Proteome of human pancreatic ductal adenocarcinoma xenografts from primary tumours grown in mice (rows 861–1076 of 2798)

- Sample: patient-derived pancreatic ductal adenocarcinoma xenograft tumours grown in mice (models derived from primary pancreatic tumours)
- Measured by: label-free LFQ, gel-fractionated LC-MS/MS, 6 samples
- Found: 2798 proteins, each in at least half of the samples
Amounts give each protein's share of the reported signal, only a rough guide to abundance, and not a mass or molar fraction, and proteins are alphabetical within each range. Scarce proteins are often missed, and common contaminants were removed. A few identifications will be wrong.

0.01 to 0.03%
gene name	accession	protein name	matched species
ABHD10	Q9NUJ1	Palmitoyl-protein thioesterase ABHD10, mitochondrial	Homo sapiens
ACAT1	P24752	Acetyl-CoA acetyltransferase, mitochondrial	Homo sapiens
ACO1	P21399	Cytoplasmic aconitate hydratase	Homo sapiens
Ada	P03958	Adenosine deaminase	Mus musculus
ADD1	P35611	Alpha-adducin	Homo sapiens
AIFM1	O95831	Apoptosis-inducing factor 1, mitochondrial	Homo sapiens
AIMP1	Q12904	Aminoacyl tRNA synthase complex-interacting multifunctional protein 1	Homo sapiens
AKR1C2	P52895	Aldo-keto reductase family 1 member C2	Homo sapiens
ALDH18A1	P54886	Delta-1-pyrroline-5-carboxylate synthase	Homo sapiens
Arpc5	Q9CPW4	Actin-related protein 2/3 complex subunit 5	Mus musculus
Atp5f1c	Q91VR2	ATP synthase F(1) complex subunit gamma, mitochondrial	Mus musculus
Atp5po	Q9DB20	ATP synthase peripheral stalk subunit OSCP, mitochondrial	Mus musculus
BPNT1	O95861	3'(2'),5'-bisphosphate nucleotidase 1	Homo sapiens
BRK1	Q8WUW1	Protein BRICK1	Homo sapiens
C1QBP	Q07021	Complement component 1 Q subcomponent-binding protein, mitochondrial	Homo sapiens
C1qc	Q02105	Complement C1q subcomponent subunit C	Mus musculus
Camp	P51437	Cathelicidin antimicrobial peptide	Mus musculus
CARHSP1	Q9Y2V2	Calcium-regulated heat-stable protein 1	Homo sapiens
Cavin1	O54724	Caveolae-associated protein 1	Mus musculus
Cbr1	P48758	Carbonyl reductase [NADPH] 1	Mus musculus
CDC37	Q16543	Hsp90 co-chaperone Cdc37	Homo sapiens
Chil3	O35744	Chitinase-like protein 3	Mus musculus
CKAP4	Q07065	Cytoskeleton-associated protein 4	Homo sapiens
CLINT1	Q14677	Clathrin interactor 1	Homo sapiens
CLPP	Q16740	ATP-dependent Clp protease proteolytic subunit, mitochondrial	Homo sapiens
CLTA	P09496	Clathrin light chain A	Homo sapiens
COPE	O14579	Coatomer subunit epsilon	Homo sapiens
Cox5a	P12787	Cytochrome c oxidase subunit 5A, mitochondrial	Mus musculus
COX7A2L	O14548	Cytochrome c oxidase subunit 7A2-like, mitochondrial	Homo sapiens
CZIB	Q9NWV4	CXXC motif containing zinc binding protein	Homo sapiens
DDAH2	O95865	Putative hydrolase DDAH2	Homo sapiens
Ddt	O35215	D-dopachrome decarboxylase	Mus musculus
DDX21	Q9NR30	Nucleolar RNA helicase 2	Homo sapiens
DDX6	P26196	Probable ATP-dependent RNA helicase DDX6	Homo sapiens
DIAPH1	O60610	Protein diaphanous homolog 1	Homo sapiens
DLD	P09622	Dihydrolipoyl dehydrogenase, mitochondrial	Homo sapiens
DNAJC3	Q13217	DnaJ homolog subfamily C member 3	Homo sapiens
DNM1L	O00429	Dynamin-1-like protein	Homo sapiens
DPM3	Q9P2X0	Dolichol-phosphate mannosyltransferase subunit 3	Homo sapiens
DYNC1I2	Q13409	Cytoplasmic dynein 1 intermediate chain 2	Homo sapiens
EIF2S2	P20042	Eukaryotic translation initiation factor 2 subunit 2	Homo sapiens
EIF3D	O15371	Eukaryotic translation initiation factor 3 subunit D	Homo sapiens
Eif3f	Q9DCH4	Eukaryotic translation initiation factor 3 subunit F	Mus musculus
EIF3I	Q13347	Eukaryotic translation initiation factor 3 subunit I	Homo sapiens
EIF3L	Q9Y262	Eukaryotic translation initiation factor 3 subunit L	Homo sapiens
EPB41L1	Q9H4G0	Band 4.1-like protein 1	Homo sapiens
Epb41l2	O70318	Band 4.1-like protein 2	Mus musculus
ESD	P10768	S-formylglutathione hydrolase	Homo sapiens
Esd	Q9R0P3	S-formylglutathione hydrolase	Mus musculus
FCGBP	Q9Y6R7	IgGFc-binding protein	Homo sapiens
Fis1	Q9CQ92	Mitochondrial fission 1 protein	Mus musculus
FTL	P02792	Ferritin light chain	Homo sapiens
Ganab	Q8BHN3	Neutral alpha-glucosidase AB	Mus musculus
GLOD4	Q9HC38	Glyoxalase domain-containing protein 4	Homo sapiens
GMFB	P60983	Glia maturation factor beta	Homo sapiens
Got2	P05202	Aspartate aminotransferase, mitochondrial	Mus musculus
H1-2	P15864	Histone H1.2	Mus musculus
H1-2	P16403	Histone H1.2	Homo sapiens
H1-4	P43274	Histone H1.4	Mus musculus
Hal	P35492	Histidine ammonia-lyase	Mus musculus
HARS1	P12081	Histidine--tRNA ligase, cytoplasmic	Homo sapiens
Hebp1	Q9R257	Heme-binding protein 1	Mus musculus
HLA-C	P10321	HLA class I histocompatibility antigen, C alpha chain	Homo sapiens
Hmgb2	P30681	High mobility group protein B2	Mus musculus
HMGCS2	P54868	Hydroxymethylglutaryl-CoA synthase, mitochondrial	Homo sapiens
HNRNPH3	P31942	Heterogeneous nuclear ribonucleoprotein H3	Homo sapiens
HSD17B11	Q8NBQ5	Estradiol 17-beta-dehydrogenase 11	Homo sapiens
Hspe1	Q64433	10 kDa heat shock protein, mitochondrial	Mus musculus
HUWE1/CARNS1	Q7Z6Z7	E3 ubiquitin-protein ligase HUWE1	Homo sapiens
IARS1	P41252	Isoleucine--tRNA ligase, cytoplasmic	Homo sapiens
IDH3G	P51553	Isocitrate dehydrogenase [NAD] subunit gamma, mitochondrial	Homo sapiens
Igfbp7	Q61581	Insulin-like growth factor-binding protein 7	Mus musculus
INF2	Q27J81	Inverted formin-2	Homo sapiens
Inhca	Q9DBD0	Inhibitor of carbonic anhydrase	Mus musculus
ISG15	P05161	Ubiquitin-like protein ISG15	Homo sapiens
KTN1	Q86UP2	Kinectin	Homo sapiens
Lamtor2	Q9JHS3	Ragulator complex protein LAMTOR2	Mus musculus
LAMTOR3	Q9UHA4	Ragulator complex protein LAMTOR3	Homo sapiens
LETM1	O95202	Mitochondrial proton/calcium exchanger protein	Homo sapiens
LRRFIP1	Q32MZ4	Leucine-rich repeat flightless-interacting protein 1	Homo sapiens
MAP2K2	P36507	Dual specificity mitogen-activated protein kinase kinase 2	Homo sapiens
Map4	P27546	Microtubule-associated protein 4	Mus musculus
MAT2B	Q9NZL9	Methionine adenosyltransferase 2 subunit beta	Homo sapiens
Mif	P34884	Macrophage migration inhibitory factor	Mus musculus
Msn	P26041	Moesin	Mus musculus
MYO1B	O43795	Unconventional myosin-Ib	Homo sapiens
Myof	Q69ZN7	Myoferlin	Mus musculus
NDUFA13	Q9P0J0	NADH dehydrogenase [ubiquinone] 1 alpha subcomplex subunit 13	Homo sapiens
NDUFA4	O00483	Cytochrome c oxidase subunit NDUFA4	Homo sapiens
NDUFA7	O95182	NADH dehydrogenase [ubiquinone] 1 alpha subcomplex subunit 7	Homo sapiens
NDUFA9	Q16795	NADH dehydrogenase [ubiquinone] 1 alpha subcomplex subunit 9, mitochondrial	Homo sapiens
NDUFB5	O43674	NADH dehydrogenase [ubiquinone] 1 beta subcomplex subunit 5, mitochondrial	Homo sapiens
NDUFS8	O00217	NADH dehydrogenase [ubiquinone] iron-sulfur protein 8, mitochondrial	Homo sapiens
NDUFV1	P49821	NADH dehydrogenase [ubiquinone] flavoprotein 1, mitochondrial	Homo sapiens
NDUFV2	P19404	NADH dehydrogenase [ubiquinone] flavoprotein 2, mitochondrial	Homo sapiens
NIPSNAP3A	Q9UFN0	Protein NipSnap homolog 3A	Homo sapiens
NIT2	Q9NQR4	Omega-amidase NIT2	Homo sapiens
Npc2	Q9Z0J0	NPC intracellular cholesterol transporter 2	Mus musculus
NSFL1C	Q9UNZ2	NSFL1 cofactor p47	Homo sapiens
NUDC	Q9Y266	Nuclear migration protein nudC	Homo sapiens
P4ha1	Q60715	Prolyl 4-hydroxylase subunit alpha-1	Mus musculus
PACSIN2	Q9UNF0	Protein kinase C and casein kinase substrate in neurons protein 2	Homo sapiens
Pea15	Q62048	Astrocytic phosphoprotein PEA-15	Mus musculus
PFDN1	O60925	Prefoldin subunit 1	Homo sapiens
PFDN2	Q9UHV9	Prefoldin subunit 2	Homo sapiens
PGM2	Q96G03	Phosphopentomutase	Homo sapiens
PIN1/PIN1P1	Q13526	Peptidyl-prolyl cis-trans isomerase NIMA-interacting 1	Homo sapiens
PLOD2	O00469	Procollagen-lysine,2-oxoglutarate 5-dioxygenase 2	Homo sapiens
PLPBP	O94903	Pyridoxal phosphate homeostasis protein	Homo sapiens
POR	P16435	NADPH--cytochrome P450 reductase	Homo sapiens
PSMD12	O00232	26S proteasome non-ATPase regulatory subunit 12	Homo sapiens
PSMD5	Q16401	26S proteasome non-ATPase regulatory subunit 5	Homo sapiens
PSMD8	P48556	26S proteasome non-ATPase regulatory subunit 8	Homo sapiens
PTBP3	O95758	Polypyrimidine tract-binding protein 3	Homo sapiens
PTGES2	Q9H7Z7	Prostaglandin E synthase 2	Homo sapiens
PYCARD	Q9ULZ3	Apoptosis-associated speck-like protein containing a CARD	Homo sapiens
QDPR	P09417	Dihydropteridine reductase	Homo sapiens
Rab8b	P61028	Ras-related protein Rab-8B	Mus musculus
RALA	P11233	Ras-related protein Ral-A	Homo sapiens
RANBP1	P43487	Ran-specific GTPase-activating protein	Homo sapiens
RBM14	Q96PK6	RNA-binding protein 14	Homo sapiens
Rpl13	P47963	Large ribosomal subunit protein eL13	Mus musculus
RPL28	P46779	Large ribosomal subunit protein eL28	Homo sapiens
Rplp2	P99027	Large ribosomal subunit protein P2	Mus musculus
Rpn2	Q9DBG6	Dolichyl-diphosphooligosaccharide--protein glycosyltransferase subunit 2	Mus musculus
S100a13	P97352	Protein S100-A13	Mus musculus
Saa4	P31532	Serum amyloid A-4 protein	Mus musculus
SCCPDH	Q8NBX0	Saccharopine dehydrogenase-like oxidoreductase	Homo sapiens
Sec13	Q9D1M0	Protein SEC13 homolog	Mus musculus
SEC24C	P53992	Protein transport protein Sec24C	Homo sapiens
Sec31a	Q3UPL0	Protein transport protein Sec31A	Mus musculus
Serpinf1	P97298	Pigment epithelium-derived factor	Mus musculus
Serping1	P97290	Plasma protease C1 inhibitor	Mus musculus
SF3B2	Q13435	Splicing factor 3B subunit 2	Homo sapiens
SF3B5	Q9BWJ5	Splicing factor 3B subunit 5	Homo sapiens
SFXN1	Q9H9B4	Sideroflexin-1	Homo sapiens
SH3BGRL2	Q9UJC5	SH3 domain-binding glutamic acid-rich-like protein 2	Homo sapiens
SNRNP70	P08621	U1 small nuclear ribonucleoprotein 70 kDa	Homo sapiens
Snx5	Q9D8U8	Sorting nexin-5	Mus musculus
STMN1	P16949	Stathmin	Homo sapiens
STX7	O15400	Syntaxin-7	Homo sapiens
SUCLA2	Q9P2R7	Succinate--CoA ligase [ADP-forming] subunit beta, mitochondrial	Homo sapiens
TACSTD2	P09758	Tumor-associated calcium signal transducer 2	Homo sapiens
Taldo1	Q93092	Transaldolase	Mus musculus
TECR	Q9NZ01	Very-long-chain enoyl-CoA reductase	Homo sapiens
TFG	Q92734	Protein TFG	Homo sapiens
TFRC	P02786	Transferrin receptor protein 1	Homo sapiens
Tgm2	P21981	Protein-glutamine gamma-glutamyltransferase 2	Mus musculus
Thbs2	Q03350	Thrombospondin-2	Mus musculus
THEM6	Q8WUY1	Protein THEM6	Homo sapiens
TIMM13	Q9Y5L4	Mitochondrial import inner membrane translocase subunit Tim13	Homo sapiens
TMEM205	Q6UW68	Transmembrane protein 205	Homo sapiens
TMPO	P42166	Lamina-associated polypeptide 2, isoform alpha	Homo sapiens
TSNAX	Q99598	Translin-associated protein X	Homo sapiens
TTLL12	Q14166	Tubulin--tyrosine ligase-like protein 12	Homo sapiens
TWF2/TLR9	Q6IBS0	Twinfilin-2	Homo sapiens
Txndc12	Q9CQU0	Thioredoxin domain-containing protein 12	Mus musculus
Txndc17	Q9CQM5	Thioredoxin domain-containing protein 17	Mus musculus
TXNL1	O43396	Thioredoxin-like protein 1	Homo sapiens
TXNRD1	Q16881	Thioredoxin reductase 1, cytoplasmic	Homo sapiens
Uqcrc2	Q9DB77	Cytochrome b-c1 complex subunit 2, mitochondrial	Mus musculus
USP14	P54578	Ubiquitin carboxyl-terminal hydrolase 14	Homo sapiens
Vwa5a	Q99KC8	von Willebrand factor A domain-containing protein 5A	Mus musculus
YARS1	P54577	Tyrosine--tRNA ligase, cytoplasmic	Homo sapiens
Ykt6	Q9CQW1	Synaptobrevin homolog YKT6	Mus musculus

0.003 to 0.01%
gene name	accession	description	organism
Atp5mg	Q9CPQ8	ATP synthase F(0) complex subunit g, mitochondrial	Mus musculus
ATP6V0D1	P61421	V-type proton ATPase subunit d 1	Homo sapiens
C11orf54	Q9H0W9	Ester hydrolase C11orf54	Homo sapiens
CAD	P27708	Multifunctional protein CAD	Homo sapiens
CD2AP	Q9Y5K6	CD2-associated protein	Homo sapiens
CHMP1A	Q9HD42	Charged multivesicular body protein 1a	Homo sapiens
DCTN1	Q14203	Dynactin subunit 1	Homo sapiens
DCXR	Q7Z4W1	L-xylulose reductase	Homo sapiens
DYNC1LI2	O43237	Cytoplasmic dynein 1 light intermediate chain 2	Homo sapiens
Echs1	Q8BH95	Enoyl-CoA hydratase, mitochondrial	Mus musculus
Eef1d	P57776	Elongation factor 1-delta	Mus musculus
Efemp1	Q8BPB5	EGF-containing fibulin-like extracellular matrix protein 1	Mus musculus
ERAP1	Q9NZ08	Endoplasmic reticulum aminopeptidase 1	Homo sapiens
FDPS	P14324	Farnesyl pyrophosphate synthase	Homo sapiens
FLII	Q13045	Protein flightless-1 homolog	Homo sapiens
Fv4	P11370	Retrovirus-related Env polyprotein from Fv-4 locus	Mus musculus
GALM	Q96C23	Galactose mutarotase	Homo sapiens
Gorasp2	Q99JX3	Golgi reassembly-stacking protein 2	Mus musculus
GUK1	Q16774	Guanylate kinase	Homo sapiens
H2-D1/H2-Q7	P01899	H-2 class I histocompatibility antigen, D-B alpha chain	Mus musculus
Isoc1	Q91V64	Isochorismatase domain-containing protein 1	Mus musculus
IVD	P26440	Isovaleryl-CoA dehydrogenase, mitochondrial	Homo sapiens
LONP1	P36776	Lon protease homolog, mitochondrial	Homo sapiens
MARS1	P56192	Methionine--tRNA ligase, cytoplasmic	Homo sapiens
Mbp	P04370	Myelin basic protein	Mus musculus
MGLL	Q99685	Monoglyceride lipase	Homo sapiens
Mrc2	Q64449	C-type mannose receptor 2	Mus musculus
MUC13	Q9H3R2	Mucin-13	Homo sapiens
NDUFA5	Q16718	NADH dehydrogenase [ubiquinone] 1 alpha subcomplex subunit 5	Homo sapiens
PARP4	Q9UKK3	Protein mono-ADP-ribosyltransferase PARP4	Homo sapiens
Pgd	Q9DCD0	6-phosphogluconate dehydrogenase, decarboxylating	Mus musculus
PITPNB	P48739	Phosphatidylinositol transfer protein beta isoform	Homo sapiens
Plin3	Q9DBG5	Perilipin-3	Mus musculus
PLOD3	O60568	Multifunctional procollagen lysine hydroxylase and glycosyltransferase LH3	Homo sapiens
PREP	P48147	Prolyl endopeptidase	Homo sapiens
PRKAR1A	P10644	cAMP-dependent protein kinase type I-alpha regulatory subunit	Homo sapiens
Psmb6	Q60692	Proteasome subunit beta type-6	Mus musculus
PTPA	Q15257	Serine/threonine-protein phosphatase 2A activator	Homo sapiens
RAB22A	Q9UL26	Ras-related protein Rab-22A	Homo sapiens
RDH11	Q8TC12	Retinol dehydrogenase 11	Homo sapiens
RMDN1	Q96DB5	Regulator of microtubule dynamics protein 1	Homo sapiens
Rpl27a	P14115	Large ribosomal subunit protein uL15	Mus musculus
SNCG	O76070	Gamma-synuclein	Homo sapiens
Spon1	Q8VCC9	Spondin-1	Mus musculus
Spr	Q64105	Sepiapterin reductase	Mus musculus
SRRT	Q9BXP5	Serrate RNA effector molecule homolog	Homo sapiens
TBCB	Q99426	Tubulin-folding cofactor B	Homo sapiens
TFAM	Q00059	Transcription factor A, mitochondrial	Homo sapiens
TNKS1BP1	Q9C0C2	182 kDa tankyrase-1-binding protein	Homo sapiens
TXNDC5	Q8NBS9	Thioredoxin domain-containing protein 5	Homo sapiens
Utrn	E9Q6R7	Protein Utrn	Mus musculus